## Homo sapiens RIOK3 Serine/threonine-protein kinase RIO3 (entries 1 to 174 of 349)

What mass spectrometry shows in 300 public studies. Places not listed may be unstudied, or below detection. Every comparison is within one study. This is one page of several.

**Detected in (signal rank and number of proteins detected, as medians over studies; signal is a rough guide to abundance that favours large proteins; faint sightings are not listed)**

• NCI-H660 cells  no. 1700 of 9500 (1 study)
• umbilical vein endothelial cells  no. 1700 of 6500 (1 study)
• imBMEP-A cells  no. 1300 of 3500 (1 study)
• urothelial cells  no. 2200 of 7500 (1 study)
• bone marrow reticulocytes  no. 1100 of 1700 (1 study)
• LNCaP cells  no. 2100 of 6600 (3 studies, 1600 to 3300)
• urothelial cells (Homo sapiens with BK polyomavirus)  no. 2300 of 7500 (1 study)
• mesangial cells  no. 2300 of 6800 (1 study)
• kidney tubular epithelial cells  no. 2700 of 9200 (1 study)
• lymphoma cell lines  no. 2800 of 9100 (1 study)
• HFFF2 cells  no. 2400 of 6700 (1 study)
• endothelial colony forming cells  no. 2800 of 8300 (1 study)
• HFFF-TERT fibroblasts (Homo sapiens with human cytomegalovirus)  no. 2700 of 7300 (1 study)
• PC-3 cells  no. 2700 of 6900 (3 studies, 2200 to 4500)
• esophagus  no. 2500 of 6000 (1 study)
• iPSC-derived midbrain progenitor cells  no. 2700 of 6700 (1 study)
• LS180 cells  no. 3500 of 11000 (1 study)
• HFFF-TERT fibroblasts (Homo sapiens with Human betaherpesvirus 5)  no. 3000 of 7800 (1 study)
• HL-60 cells  no. 2500 of 5600 (2 studies, 2200 to 2800)
• hematopoietic stem cells  no. 2000 of 3500 (1 study)
• mesenchymal stem cells  no. 2900 of 6900 (2 studies, 2800 to 2900)
• KM12 cells  no. 2900 of 6700 (1 study)
• LM2 cells  no. 3100 of 7400 (1 study)
• LP-1 cells  no. 3200 of 8100 (1 study)
• SUM159PT cells  no. 2800 of 6000 (2 studies, 2300 to 3400)
• Ishikawa cells  no. 3000 of 6800 (1 study)
• OPM-2 cells  no. 3300 of 8100 (1 study)
• iPSC-derived myoblasts  no. 2800 of 5700 (1 study)
• blood platelets  no. 2400 of 4100 (1 study)
• SK-BR-3 cells  no. 2800 of 5700 (2 studies, 2600 to 3000)
• iPSC-derived endothelial cells  no. 3100 of 6700 (1 study)
• THP-1 macrophages (Homo sapiens with Vaccinia virus)  no. 3200 of 7200 (1 study)
• SW1990 cells  no. 3100 of 7000 (1 study)
• CHME3 cells  no. 2300 of 3800 (1 study)
• AML cells  no. 3000 of 6200 (2 studies, 2700 to 3200)
• iPSC-derived astrocytes (Homo sapiens with JC polyomavirus)  no. 3300 of 7600 (1 study)
• RC-K8 cells  no. 3400 of 7800 (1 study)
• induced neurons  no. 3400 of 7600 (3 studies, 3100 to 5400)
• THP-1 macrophages  no. 2800 of 5200 (4 studies, 2300 to 3200)
• embryoid bodies  no. 3900 of 9500 (1 study)
• MDA-MB-231-LM2 cells  no. 3000 of 5600 (1 study)
• skin organoid epidermis  no. 3400 of 7100 (1 study)
• RKO cells  no. 3200 of 6300 (2 studies, 2500 to 3800)
• MDA-MB-468 cells  no. 3600 of 8200 (2 studies, 3200 to 4100)
• AsPC-1 cells  no. 3300 of 6700 (1 study)
• 22Rv1 cells  no. 3300 of 6700 (3 studies, 2400 to 3400)
• MelJuSo cells  no. 3300 of 6700 (1 study)
• THP-1 cells  no. 3200 of 6200 (2 studies, 1900 to 4500)
• MV4-11 cells  no. 3500 of 7400 (1 study)
• bronchial epithelial cells (Homo sapiens with Severe acute respiratory syndrome-related coronavirus)  no. 3000 of 5400 (1 study)
• A549 cells (Homo sapiens with Simian adenovirus Y25 with Severe acute respiratory syndrome coronavirus 2)  no. 3300 of 6400 (1 study)
• MRC-5 cells (Homo sapiens with Simian adenovirus Y25 with Severe acute respiratory syndrome coronavirus 2)  no. 3200 of 5900 (1 study)
• granulosa cells  no. 3200 of 5700 (1 study)
• cultured adipocytes  no. 3200 of 6000 (1 study)
• KM12L4a cells  no. 3100 of 5600 (1 study)
• coronary artery smooth muscle cells  no. 2700 of 4000 (1 study)
• transplanted colon organoids  no. 3500 of 6700 (1 study)
• VL-17A cells  no. 3300 of 6100 (1 study)
• K562 cells  no. 3500 of 7000 (14 studies, middle half 3100 to 4000)
• liver spheroids  no. 3300 of 5900 (1 study)
• organotypic epidermis  no. 3500 of 6700 (1 study)
• SW620 cells  no. 3700 of 7300 (2 studies, 3400 to 4000)
• SCaBER cells  no. 3200 of 5400 (1 study)
• MRC-5 cells  no. 3300 of 5900 (1 study)
• NB4 cells  no. 2700 of 3800 (1 study)
• foreskin fibroblasts  no. 4100 of 9000 (1 study)
• A549-hACE2 cells (Homo sapiens with Severe acute respiratory syndrome coronavirus 2)  no. 3600 of 6700 (1 study)
• A375 cells  no. 3700 of 7400 (6 studies, 3200 to 5000)
• HCT116 cells  no. 3600 of 7000 (10 studies, middle half 3300 to 3900)
• fibroblasts (Homo sapiens with human cytomegalovirus)  no. 3500 of 6600 (1 study)
• bronchial epithelial cells  no. 3200 of 5500 (1 study)
• MM.1S cells  no. 3600 of 6900 (4 studies, 3400 to 4200)
• trophectoderm-like cells  no. 4100 of 8600 (1 study)
• HFFF2 cells (Homo sapiens with Human betaherpesvirus 5)  no. 3600 of 6800 (1 study)
• A549-hACE2 cells  no. 3600 of 6700 (1 study)
• placenta barrier model  no. 3700 of 7000 (1 study)
• Hs 578T cells  no. 3400 of 5800 (1 study)
• MIA PaCa-2 cells  no. 3700 of 6800 (3 studies, 2900 to 4000)
• bronchial epithelial cells (Homo sapiens with Severe acute respiratory syndrome coronavirus 2)  no. 3300 of 5400 (1 study)
• colon organoids  no. 3900 of 7400 (1 study)
• EA.hy926 cells  no. 4000 of 7900 (2 studies, 3900 to 4100)
• PANC-1 cells  no. 4000 of 7800 (3 studies)
• SK-MEL-28 cells  no. 4700 of 11000 (1 study)
• colorectal tumor  no. 4600 of 10000 (1 study)
• MDA-MB-231 cells  no. 3900 of 7300 (8 studies, middle half 3700 to 4300)
• GP2d cells  no. 3800 of 6700 (1 study)
• NCI-H929 cells  no. 4200 of 8500 (1 study)
• HEK293T cells  no. 4000 of 7700 (10 studies, middle half 3600 to 4600)
• skin  no. 3400 of 5400 (1 study)
• MCF7 cells  no. 4000 of 7300 (6 studies, 3300 to 4600)
• ARPE-19 cells  no. 4200 of 8300 (1 study)
• NALM-6 cells  no. 4200 of 8100 (1 study)
• Ewing sarcoma cells  no. 4000 of 7300 (1 study)
• DLD-1 cells  no. 4400 of 8900 (3 studies, 3200 to 4600)
• LNCaP AI cells  no. 3800 of 6700 (1 study)
• BLM cells  no. 4100 of 7700 (1 study)
• U937 cells  no. 4000 of 7300 (1 study)
• D283 Med cells  no. 4600 of 9600 (1 study)
• CaOV3 cells  no. 3300 of 5000 (1 study)
• SW480 cells  no. 4200 of 7900 (5 studies, 3400 to 4300)
• melanoma cells  no. 4100 of 7400 (1 study)
• MD55A3 cells  no. 4200 of 7700 (1 study)
• KM12SM cells  no. 3900 of 6700 (1 study)
• H1299 cells  no. 4100 of 7500 (2 studies, 3500 to 4700)
• prostate cancer cells  no. 4700 of 9600 (1 study)
• 1321N1 cells  no. 5000 of 11000 (1 study)
• OCI-Ly1 cells  no. 4300 of 7900 (1 study)
• Huh7 cells  no. 4500 of 8600 (2 studies, 3100 to 5800)
• T47D cells  no. 3800 of 6200 (2 studies, 3300 to 4400)
• AGS cells  no. 3900 of 6400 (2 studies, 3200 to 4500)
• iPSC-derived neurons  no. 4400 of 8200 (2 studies, 4300 to 4600)
• LPS141 cells  no. 4400 of 8200 (1 study)
• T-ALL cells  no. 4200 of 7500 (1 study)
• A549 cells (Homo sapiens with Influenza A virus)  no. 4600 of 8800 (2 studies, 3600 to 5600)
• HPAC cells  no. 3900 of 6100 (1 study)
• articular chondrocytes  no. 4200 of 7200 (1 study)
• Mast97 cells  no. 4600 of 8700 (1 study)
• KM12C cells  no. 4100 of 6800 (1 study)
• A549 cells  no. 4300 of 7400 (9 studies, middle half 3700 to 4400)
• Calu-3 cells (Homo sapiens with Severe acute respiratory syndrome coronavirus 2)  no. 4300 of 7500 (2 studies, 3900 to 4700)
• MEL202 R625G-DEG cells  no. 4400 of 7900 (1 study)
• dermal fibroblasts  no. 4300 of 7500 (2 studies, 3900 to 4700)
• renal proximal tubular epithelial cells  no. 4300 of 7500 (1 study)
• A431 cells  no. 4500 of 7900 (1 study)
• U2OS cells  no. 4400 of 7700 (2 studies, 3900 to 4900)
• bone marrow mesenchymal stromal cells  no. 3800 of 5800 (1 study)
• blood outgrowth endothelial cells  no. 4600 of 8300 (1 study)
• OV81.2 cells  no. 4300 of 7200 (1 study)
• fibroblasts  no. 4200 of 7000 (2 studies, 3500 to 5000)
• SNU-423 cells  no. 4100 of 6600 (1 study)
• proximal tubular epithelial cells  no. 4000 of 6400 (1 study)
• liver endothelial cells  no. 4700 of 8400 (1 study)
• H460 cells  no. 4100 of 6500 (1 study)
• monocyte-derived macrophages  no. 3900 of 5800 (1 study)
• bone marrow mesenchymal stem cells  no. 4300 of 7100 (1 study)
• 2-cell embryo  no. 4000 of 6100 (1 study)
• OECM-1 cells  no. 4200 of 6700 (1 study)
• renal proximal tubular epithelial cells (Homo sapiens with BK polyomavirus)  no. 4500 of 7500 (1 study)
• MCF10A cells  no. 4400 of 7400 (3 studies, 2700 to 5000)
• JJN-3 cells  no. 4800 of 8400 (1 study)
• A375R cells  no. 3900 of 5600 (1 study)
• cardiac endothelial cells  no. 4800 of 8400 (1 study)
• PSN1 cells  no. 4900 of 8900 (1 study)
• SK-MEL-2 cells  no. 4200 of 6600 (1 study)
• HT-29 cells  no. 4800 of 8300 (2 studies, 4000 to 5500)
• HepG2 cells  no. 4700 of 8200 (5 studies, 2700 to 6200)
• SNU-C5 cells (Homo sapiens with Escherichia coli)  no. 5000 of 9100 (1 study)
• SNU-C5 cells  no. 4700 of 8000 (1 study)
• A-498 cells  no. 4500 of 7400 (1 study)
• peripheral blood mononuclear cells  no. 4200 of 6500 (2 studies, 4200 to 4300)
• glioblastoma cells  no. 4900 of 8700 (2 studies, 4900 to 5000)
• kidney endothelial cells  no. 4900 of 8500 (1 study)
• blastocyst  no. 4000 of 5800 (1 study)
• hTERT RPE-1 cells  no. 4700 of 7800 (2 studies, 3500 to 5900)
• jejunal enterocytes  no. 4200 of 6200 (1 study)
• lung endothelial cells  no. 4900 of 8500 (1 study)
• Ramos cells  no. 4300 of 6600 (1 study)
• valve interstitial cells  no. 4700 of 7600 (1 study)
• colon goblet cells  no. 4400 of 6800 (1 study)
• brain endothelial cells  no. 5000 of 8500 (1 study)
• HUVEC  no. 4600 of 7300 (4 studies, 2700 to 6100)
• glioma stem cells  no. 5000 of 8500 (2 studies, 3800 to 6100)
• H441 cells  no. 4800 of 7700 (2 studies, 4000 to 5500)
• HAP1 cells  no. 4900 of 8100 (2 studies, 4600 to 5100)
• BT-474 cells  no. 4800 of 7700 (2 studies, 2900 to 6700)
• SK-MEL-147 cells  no. 4800 of 8000 (1 study)
• retinal pigment epithelium  no. 4600 of 7100 (1 study)
• iPSC-derived astrocytes  no. 4500 of 6900 (2 studies, 4400 to 4700)
• K029A cells  no. 4300 of 6300 (1 study)
• Jurkat cells  no. 4800 of 7600 (6 studies, 3900 to 6000)
• intestinal organoid monolayers (Homo sapiens with microbial community)  no. 4400 of 6300 (1 study)
• osteosarcoma cells  no. 4600 of 7100 (1 study)
• HEK293 cells  no. 4700 of 7200 (8 studies, middle half 4000 to 5000)
• 1BR3-hTERT cells  no. 4800 of 7400 (1 study)